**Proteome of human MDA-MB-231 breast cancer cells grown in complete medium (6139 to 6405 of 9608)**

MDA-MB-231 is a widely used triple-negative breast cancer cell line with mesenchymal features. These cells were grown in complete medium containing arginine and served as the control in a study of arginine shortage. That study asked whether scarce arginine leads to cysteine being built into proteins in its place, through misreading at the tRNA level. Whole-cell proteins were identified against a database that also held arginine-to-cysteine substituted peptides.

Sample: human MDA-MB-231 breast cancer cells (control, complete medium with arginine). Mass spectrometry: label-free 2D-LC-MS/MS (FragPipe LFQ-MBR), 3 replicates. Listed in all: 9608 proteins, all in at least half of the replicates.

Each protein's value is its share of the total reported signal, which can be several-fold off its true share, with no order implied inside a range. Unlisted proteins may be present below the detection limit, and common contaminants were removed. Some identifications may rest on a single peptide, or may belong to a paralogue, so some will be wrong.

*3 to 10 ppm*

| gene | protein name |
| --- | --- |
| ABHD4 | (Lyso)-N-acylphosphatidylethanolamine lipase |
| ABTB2 | Ankyrin repeat and BTB/POZ domain-containing protein 2 |
| ACBD7 | Acyl-CoA-binding domain-containing protein 7 |
| ADGRG6 | Adhesion G-protein coupled receptor G6 |
| ADPRM | Manganese-dependent ADP-ribose/CDP-alcohol diphosphatase |
| AGPAT4 | 1-acyl-sn-glycerol-3-phosphate acyltransferase delta |
| AIF1L | Allograft inflammatory factor 1-like |
| ALG11 | GDP-Man:Man(3)GlcNAc(2)-PP-Dol alpha-1,2-mannosyltransferase |
| AMMECR1L | AMMECR1-like protein |
| ANKMY2 | Ankyrin repeat and MYND domain-containing protein 2 |
| ANKRD44 | Serine/threonine-protein phosphatase 6 regulatory ankyrin repeat subunit B |
| AP4B1 | AP-4 complex subunit beta-1 |
| AP5S1 | AP-5 complex subunit sigma-1 |
| APOBEC3C | DNA dC->dU-editing enzyme APOBEC-3C |
| APOBEC3F | DNA dC->dU-editing enzyme APOBEC-3F |
| ARHGAP26 | Rho GTPase-activating protein 26 |
| ARID1B | AT-rich interactive domain-containing protein 1B |
| ARL15 | ADP-ribosylation factor-like protein 15 |
| ASXL2 | Putative Polycomb group protein ASXL2 |
| ATAT1 | Alpha-tubulin N-acetyltransferase 1 |
| ATP13A2 | Polyamine-transporting ATPase 13A2 |
| ATXN7L3B | Ataxin-7-like protein 3B |
| AZI2 | 5-azacytidine-induced protein 2 |
| B3GNT1 |  |
| BBS9 | Protein PTHB1 |
| BRPF3 | Bromodomain and PHD finger-containing protein 3 |
| BUB1 | Mitotic checkpoint serine/threonine-protein kinase BUB1 |
| C19orf12 | Protein C19orf12 |
| C1orf52 | UPF0690 protein C1orf52 |
| C6orf47 | Uncharacterized protein C6orf47 |
| CACNB1 | Voltage-dependent L-type calcium channel subunit beta-1 |
| CAMK4 | Calcium/calmodulin-dependent protein kinase type IV |
| CANT1 | Soluble calcium-activated nucleotidase 1 |
| CCDC117 | Coiled-coil domain-containing protein 117 |
| CCDC85C | Coiled-coil domain-containing protein 85C |
| CCNA2 | Cyclin-A2 |
| CCNL2 | Cyclin-L2 |
| CCNY | Cyclin-Y |
| CDC25C | M-phase inducer phosphatase 3 |
| CENPK | Centromere protein K |
| CHCHD5 | Coiled-coil-helix-coiled-coil-helix domain-containing protein 5 |
| CHIC2 | Cysteine-rich hydrophobic domain-containing protein 2 |
| CHKB | Choline/ethanolamine kinase |
| CLNS1A | Methylosome subunit pICln |
| CNPY4 | Protein canopy homolog 4 |
| COP1 | E3 ubiquitin-protein ligase COP1 |
| COQ5 | 2-methoxy-6-polyprenyl-1,4-benzoquinol methylase, mitochondrial |
| CORO2B | Coronin-2B |
| CRY1 | Cryptochrome-1 |
| CSPG4 | Chondroitin sulfate proteoglycan 4 |
| CUEDC2 | CUE domain-containing protein 2 |
| CWF19L2 | CWF19-like protein 2 |
| CYRIA | CYFIP-related Rac1 interactor A |
| CYSTM1 | Cysteine-rich and transmembrane domain-containing protein 1 |
| DCP1B | mRNA-decapping enzyme 1B |
| DGKZ | Diacylglycerol kinase zeta |
| DLC1 | Rho GTPase-activating protein 7 |
| DLG5 | Disks large homolog 5 |
| DOCK11 | Dedicator of cytokinesis protein 11 |
| DOK1 | Docking protein 1 |
| DUSP1 | Dual specificity protein phosphatase 1 |
| DYM | Dymeclin |
| EDRF1 | Erythroid differentiation-related factor 1 |
| EEF1AKMT2 | EEF1A lysine methyltransferase 2 |
| EIF4ENIF1 | Eukaryotic translation initiation factor 4E transporter |
| ELF2 | ETS-related transcription factor Elf-2 |
| ELMO1 | Engulfment and cell motility protein 1 |
| ENST00000159111.4 |  |
| ENST00000248142.6 |  |
| ENST00000282574.4 |  |
| ENST00000299954.9 |  |
| ENST00000318711.7 |  |
| ENST00000355739.4 |  |
| ENST00000360086.4 |  |
| ENST00000389961.3 |  |
| ENST00000399640.2 |  |
| ENST00000401393.3 |  |
| ENST00000402844.3 |  |
| ENST00000415113.1 |  |
| ENST00000422256.2 |  |
| ENST00000426825.1 |  |
| ENST00000505490.2 |  |
| ENST00000508983.1 |  |
| ENST00000539173.1 |  |
| ENST00000555827.1 |  |
| EPHB4 | Ephrin type-B receptor 4 |
| EPHX4 | Epoxide hydrolase 4 |
| ERBB2 | Receptor tyrosine-protein kinase erbB-2 |
| ERF | ETS domain-containing transcription factor ERF |
| ESRP2 | Epithelial splicing regulatory protein 2 |
| EXT1 | Exostosin-1 |
| FAM111A | Serine protease FAM111A |
| FAM111B | Serine protease FAM111B |
| FAM241A | Uncharacterized protein FAM241A |
| FAM8A1 | Protein FAM8A1 |
| FANCI | Fanconi anemia group I protein |
| FBH1 | F-box DNA helicase 1 |
| FBXL6 | F-box/LRR-repeat protein 6 |
| FBXO38 | F-box only protein 38 |
| FBXW5 | F-box/WD repeat-containing protein 5 |
| FCHSD1 | F-BAR and double SH3 domains protein 1 |
| FNTB | Protein farnesyltransferase subunit beta |
| FOXJ2 | Forkhead box protein J2 |
| FREM1 | FRAS1-related extracellular matrix protein 1 |
| FSTL1 | Follistatin-related protein 1 |
| GALNT11 | Polypeptide N-acetylgalactosaminyltransferase 11 |
| GALNT6 | Polypeptide N-acetylgalactosaminyltransferase 6 |
| GMFG | Glia maturation factor gamma |
| GNA14 | Guanine nucleotide-binding protein subunit alpha-14 |
| GORAB | RAB6-interacting golgin |
| GPR180 | Integral membrane protein GPR180 |
| GPRC5C | G-protein coupled receptor family C group 5 member C |
| GUK1 | Guanylate kinase |
| H2BC5 | Histone H2B type 1-D |
| HACD2 | Very-long-chain (3R)-3-hydroxyacyl-CoA dehydratase 2 |
| HDAC4 | Histone deacetylase 4 |
| HMGN3 | High mobility group nucleosome-binding domain-containing protein 3 |
| HOOK2 | Protein Hook homolog 2 |
| HPS5 | BLOC-2 complex member HPS5 |
| HSD17B8 | (3R)-3-hydroxyacyl-CoA dehydrogenase |
| HSPBAP1 | HSPB1-associated protein 1 |
| HUS1 | Checkpoint protein HUS1 |
| ICE1 | Little elongation complex subunit 1 |
| IFT172 | Intraflagellar transport protein 172 homolog |
| IMPA2 | Inositol monophosphatase 2 |
| IMPACT | Protein IMPACT |
| INIP | SOSS complex subunit C |
| JPH2 | Junctophilin-2 |
| KANSL3 | KAT8 regulatory NSL complex subunit 3 |
| KAT5 | Histone acetyltransferase KAT5 |
| KDM4A | Lysine-specific demethylase 4A |
| KHNYN | Protein KHNYN |
| KIFC3 | Kinesin-like protein KIFC3 |
| KLHDC4 | Kelch domain-containing protein 4 |
| KLHL20 | Kelch-like protein 20 |
| KNL1 | Outer kinetochore KNL1 complex subunit KNL1 |
| LAMTOR3 | Ragulator complex protein LAMTOR3 |
| LEPROT | Leptin receptor gene-related protein |
| LEPROTL1 | Leptin receptor overlapping transcript-like 1 |
| LONP2 | Lon protease homolog 2, peroxisomal |
| LRRK1 | Leucine-rich repeat serine/threonine-protein kinase 1 |
| LYRM2 | LYR motif-containing protein 2 |
| MAPKAPK5 | MAP kinase-activated protein kinase 5 |
| MCFD2 | Multiple coagulation factor deficiency protein 2 |
| METAP1D | Methionine aminopeptidase 1D, mitochondrial |
| MEX3D | RNA-binding protein MEX3D |
| MGA | MAX gene-associated protein |
| MINDY2 | Ubiquitin carboxyl-terminal hydrolase MINDY-2 |
| MND1 | Meiotic nuclear division protein 1 homolog |
| MTHFR | Methylenetetrahydrofolate reductase (NADPH) |
| MUL1 | Mitochondrial ubiquitin ligase activator of NFKB 1 |
| NAGS | N-acetylglutamate synthase, mitochondrial |
| NCOA6 | Nuclear receptor coactivator 6 |
| NDEL1 | Nuclear distribution protein nudE-like 1 |
| NEO1 | Neogenin |
| NEURL4 | Neuralized-like protein 4 |
| NFAT5 | Nuclear factor of activated T-cells 5 |
| NFKBIA | NF-kappa-B inhibitor alpha |
| NFYB | Nuclear transcription factor Y subunit beta |
| NOTCH1 | Neurogenic locus notch homolog protein 1 |
| NPAT | Protein NPAT |
| NTAQ1 | Protein N-terminal glutamine amidohydrolase |
| NUDT16 | U8 snoRNA-decapping enzyme |
| ORC6 | Origin recognition complex subunit 6 |
| P4HTM | Transmembrane prolyl 4-hydroxylase |
| PAN2 | PAN2-PAN3 deadenylation complex catalytic subunit PAN2 |
| PAPOLG | Poly(A) polymerase gamma |
| PARP10 | Protein mono-ADP-ribosyltransferase PARP10 |
| PARP14 | Protein mono-ADP-ribosyltransferase PARP14 |
| PBX2 | Pre-B-cell leukemia transcription factor 2 |
| PCBP4 | Poly(rC)-binding protein 4 |
| PCGF6 | Polycomb group RING finger protein 6 |
| PDK2 | [Pyruvate dehydrogenase (acetyl-transferring)] kinase isozyme 2, mitochondrial |
| PEX6 | Peroxisomal ATPase PEX6 |
| PGM2L1 | Glucose 1,6-bisphosphate synthase |
| PGM5 | Phosphoglucomutase-like protein 5 |
| PLCB1 | 1-phosphatidylinositol 4,5-bisphosphate phosphodiesterase beta-1 |
| PLCD1 | 1-phosphatidylinositol 4,5-bisphosphate phosphodiesterase delta-1 |
| PLD2 | Phospholipase D2 |
| PLEKHG4 | Puratrophin-1 |
| PLEKHM1 | Pleckstrin homology domain-containing family M member 1 |
| POLE2 | DNA polymerase epsilon subunit 2 |
| POLM | DNA-directed DNA/RNA polymerase mu |
| POLR3G | DNA-directed RNA polymerase III subunit RPC7 |
| PPP1R16A | Protein phosphatase 1 regulatory subunit 16A |
| PRKRIP1 | PRKR-interacting protein 1 |
| PRR12 | Proline-rich protein 12 |
| PRSS23 | Serine protease 23 |
| PTBP2 | Polypyrimidine tract-binding protein 2 |
| PTCD2 | Pentatricopeptide repeat-containing protein 2, mitochondrial |
| PTPRA | Receptor-type tyrosine-protein phosphatase alpha |
| PTRH1 | Peptidyl-tRNA hydrolase |
| R3HCC1L | Coiled-coil domain-containing protein R3HCC1L |
| RAB20 | Ras-related protein Rab-20 |
| RALGAPA2 | Ral GTPase-activating protein subunit alpha-2 |
| RANBP3 | Ran-binding protein 3 |
| RASSF3 | Ras association domain-containing protein 3 |
| RASSF7 | Ras association domain-containing protein 7 |
| RBL1 | Retinoblastoma-like protein 1 |
| REXO5 | RNA exonuclease 5 |
| RHOBTB3 | Rho-related BTB domain-containing protein 3 |
| RILPL2 | RILP-like protein 2 |
| RNF169 | E3 ubiquitin-protein ligase RNF169 |
| RPS6KC1 | Ribosomal protein S6 kinase delta-1 |
| RUSC1 | AP-4 complex accessory subunit RUSC1 |
| SAMD8 | Sphingomyelin synthase-related protein 1 |
| SASH1 | SAM and SH3 domain-containing protein 1 |
| SBF2 | Myotubularin-related protein 13 |
| SEC14L1 | SEC14-like protein 1 |
| SEMA4D | Semaphorin-4D |
| SFT2D2 | Vesicle transport protein SFT2B |
| SLC15A4 | Solute carrier family 15 member 4 |
| SLC20A1 | Sodium-dependent phosphate transporter 1 |
| SLC20A2 | Sodium-dependent phosphate transporter 2 |
| SLC25A23 | Mitochondrial adenyl nucleotide antiporter SLC25A23 |
| SLC35F5 | Solute carrier family 35 member F5 |
| SLC7A6 | Y+L amino acid transporter 2 |
| SLC9A7 | Sodium/hydrogen exchanger 7 |
| SMG5 | Nonsense-mediated mRNA decay factor SMG5 |
| SMYD4 | Protein-lysine N-methyltransferase SMYD4 |
| SNRNP27 | U4/U6.U5 small nuclear ribonucleoprotein 27 kDa protein |
| SPRED1 | Sprouty-related, EVH1 domain-containing protein 1 |
| SPRYD3 | SPRY domain-containing protein 3 |
| SSH1 | Protein phosphatase Slingshot homolog 1 |
| ST7 | Suppressor of tumorigenicity 7 protein |
| STXBP5 | Syntaxin-binding protein 5 |
| SYNJ2BP | Synaptojanin-2-binding protein |
| TAF1 | Transcription initiation factor TFIID subunit 1 |
| TAF1B | TATA box-binding protein-associated factor RNA polymerase I subunit B |
| TBC1D1 | TBC1 domain family member 1 |
| TBC1D12 | TBC1 domain family member 12 |
| TBC1D7 | TBC1 domain family member 7 |
| TCHP | Trichoplein keratin filament-binding protein |
| TCP11L2 | T-complex protein 11-like protein 2 |
| TEP1 | Telomerase protein component 1 |
| TEPSIN | AP-4 complex accessory subunit Tepsin |
| TFAP4 | Transcription factor AP-4 |
| THAP12 | 52 kDa repressor of the inhibitor of the protein kinase |
| TICRR | Treslin |
| TLCD1 | TLC domain-containing protein 1 |
| TMEM237 | Transmembrane protein 237 |
| TMEM259 | Membralin |
| TMEM63A | Mechanosensitive cation channel TMEM63A |
| TMPPE | Transmembrane protein with metallophosphoesterase domain |
| TOMM5 | Mitochondrial import receptor subunit TOM5 homolog |
| TOPBP1 | DNA topoisomerase 2-binding protein 1 |
| TRAPPC10 | Trafficking protein particle complex subunit 10 |
| TRAPPC14 | Trafficking protein particle complex subunit 14 |
| TSPAN15 | Tetraspanin-15 |
| TWNK | Twinkle mtDNA helicase |
| TYW1 | S-adenosyl-L-methionine-dependent tRNA 4-demethylwyosine synthase TYW1 |
| UBE2E2 | Ubiquitin-conjugating enzyme E2 E2 |
| UBE2J1 | Ubiquitin-conjugating enzyme E2 J1 |
| UNC13B | Protein unc-13 homolog B |
| USP53 | Ubiquitin carboxyl-terminal hydrolase 53 |
| VEZT | Vezatin |
| VPS26C | Vacuolar protein sorting-associated protein 26C |
| VPS39 | Vam6/Vps39-like protein |
| WDR35 | WD repeat-containing protein 35 |
| WHAMM | WASP homolog-associated protein with actin, membranes and microtubules |
| XPA | DNA repair protein complementing XP-A cells |
| ZBTB7A | Zinc finger and BTB domain-containing protein 7A |
| ZDHHC20 | Palmitoyltransferase ZDHHC20 |
| ZFYVE28 | Lateral signaling target protein 2 homolog |
| ZNF121 | Zinc finger protein 121 |
| ZNF318 | Zinc finger protein 318 |
| ZNF544 | Zinc finger protein 544 |